PA3760 (phosphoenolpyruvate--protein phosphotransferase), Pseudomonas aeruginosa

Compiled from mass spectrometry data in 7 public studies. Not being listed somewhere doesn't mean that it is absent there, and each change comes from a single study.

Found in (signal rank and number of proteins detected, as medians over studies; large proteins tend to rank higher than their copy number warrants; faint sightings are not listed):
  cultured cells	rank 1800 of 3800 (5 studies, 1400 to 2900)
  cultured cells (Pseudomonas aeruginosa with Pseudomonas phage WCHPA-P1)	rank 2200 of 3400 (1 study)

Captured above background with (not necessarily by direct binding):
  probe-labelled, biotin-enriched proteins from Pseudomonas aeruginosa PAO1 cells | heme probe IW28 vs DMSO | 2.2x (n=4)